CELE_Y47G6A.19 (Zinc carboxypeptidase A 1), Caenorhabditis elegans

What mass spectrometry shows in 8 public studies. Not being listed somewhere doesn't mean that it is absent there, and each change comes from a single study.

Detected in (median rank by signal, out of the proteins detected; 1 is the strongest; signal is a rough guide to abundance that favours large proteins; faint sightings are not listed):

whole animal — #1900 of 4700 (2 studies, 1500 to 2300)
young adult — #2300 of 5200 (2 studies, 2100 to 2500)
whole body — #2400 of 5200 (2 studies, 2200 to 2500)
whole organism — #2600 of 4500 (1 study)

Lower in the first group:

whole L1 larvae of Caenorhabditis elegans (wild type N2) | UV-B (60 mJ/cm2, 6 h) vs mock treatment | 1.6× (n=5)
1-day-old adult Caenorhabditis elegans sek-1 mutant worms | cisplatin (300 ug/ml, 6 h) vs untreated, in sek-1 mutants | 1.5× (n=4)